# cinA, Putative competence-damage inducible protein in Staphylococcus aureus

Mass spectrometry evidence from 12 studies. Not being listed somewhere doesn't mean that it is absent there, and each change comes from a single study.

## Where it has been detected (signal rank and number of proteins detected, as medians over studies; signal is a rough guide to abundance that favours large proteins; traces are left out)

- cultured cells: no. 800 of 1500 (9 studies, middle half 760 to 820)

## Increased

- monensin-resistant mutant 1 vs susceptible parent strain — Staphylococcus aureus USA300 JE2 strains grown in Mueller-Hinton broth — 1.4x (n=2)
- monensin-resistant mutant 2 vs susceptible parent strain — Staphylococcus aureus USA300 JE2 strains grown in Mueller-Hinton broth — 1.3x (n=2)
- 6 µM L15 (5 h) vs DMSO — Staphylococcus aureus USA300 Lac (JE2) cells — 2.7x (n=4)
- cefazolin (16 µg/mL) vs untreated — Staphylococcus aureus USA300 JE2 cultures in BHI broth — 2x (n=3)
- growth on bovine serum vs growth on BHI — Staphylococcus aureus JE2 (MRSA) cultures grown on agar — 2.1x (n=5)
- growth in milk vs growth on BHI — Staphylococcus aureus JE2 (MRSA) cultures grown on agar — 2.3x (n=5)

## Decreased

- 500 µM 2,2-dipyridyl (6 h) vs untreated — Staphylococcus aureus USA300 LAC wild-type cells grown in TSB — 1.6x (n=3)